**Cavia porcellus PI4K2A (PI3K/PI4K domain-containing protein)**

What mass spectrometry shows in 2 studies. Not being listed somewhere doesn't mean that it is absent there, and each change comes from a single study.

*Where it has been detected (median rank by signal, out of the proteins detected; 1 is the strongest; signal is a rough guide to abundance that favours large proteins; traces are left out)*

- choroid  #1300 of 6700 (1 study)
- sclera  #2400 of 6100 (1 study)
- retina  #2700 of 6600 (1 study)

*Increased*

- aortic constriction plus isoproterenol heart failure vs sham control — left ventricle free wall of guinea pig hearts — 1.5× (n=4)